Drosophila melanogaster MBD-like, Methyl-CpG binding domain protein-like, isoform C [A0A0B4KGZ0]

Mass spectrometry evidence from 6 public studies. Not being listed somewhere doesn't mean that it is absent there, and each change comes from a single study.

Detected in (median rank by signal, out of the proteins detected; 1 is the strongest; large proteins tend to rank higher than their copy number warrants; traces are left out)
larva	no. 3200 of 5000 (1 study)
prepupa	no. 4300 of 6900 (1 study)

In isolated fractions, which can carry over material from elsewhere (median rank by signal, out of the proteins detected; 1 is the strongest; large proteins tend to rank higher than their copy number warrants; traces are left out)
embryo, nuclear matrix	no. 340 of 1300 (1 study)
embryo, nucleus	no. 880 of 3600 (1 study)

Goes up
Fl(2)d knockdown vs lacZ control knockdown — Drosophila S2R+ cells — 1.9× (n=4)

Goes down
P. entomophila infection (6 h) vs uninfected — dissected guts of adult male Drosophila melanogaster — 1.7× (n=5)
P. entomophila infection (16 h) vs uninfected — dissected guts of adult male Drosophila melanogaster — 2.1× (n=5)
P. entomophila infection (16 h) vs uninfected — dissected guts of adult female Drosophila melanogaster — 2× (n=5)
salm knockdown vs wild type — indirect flight muscles of adult Drosophila melanogaster — 1.9× (n=2)